Pgm1 – Phosphoglucomutase 1, Drosophila melanogaster [Q9VUY9]

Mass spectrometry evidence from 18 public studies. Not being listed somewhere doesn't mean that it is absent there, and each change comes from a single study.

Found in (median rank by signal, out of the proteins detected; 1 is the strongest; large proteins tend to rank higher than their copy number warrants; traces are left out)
  female reproductive tract | rank 39 of 1700 (1 study)
  whole body | rank 170 of 3100 (3 studies, 99 to 190)
  prepupa | rank 290 of 6900 (1 study)
  preblastoderm embryo extract | rank 190 of 2500 (1 study)
  head | rank 260 of 4600 (4 studies, 210 to 320)
  larva | rank 380 of 5100 (2 studies, 320 to 430)
  flight muscle | rank 330 of 2200 (1 study)
  embryo | rank 380 of 1600 (1 study)
  male accessory gland | rank 510 of 1500 (1 study)
  S2R+ cells | rank 1100 of 4200 (1 study)
  midgut | rank 740 of 1900 (2 studies, 730 to 760)
  testis | rank 2000 of 5700 (1 study)

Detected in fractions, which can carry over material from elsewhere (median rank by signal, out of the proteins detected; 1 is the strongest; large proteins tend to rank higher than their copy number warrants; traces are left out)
  brain, mitochondria | rank 370 of 2000 (1 study)
  L2-4 cells, cytoplasm | rank 970 of 3300 (1 study)

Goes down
  POLγ exonuclease-deficient mtDNA mutator vs tamas wild-type control — fat body of third instar Drosophila melanogaster larvae — 2.1-fold (n=4)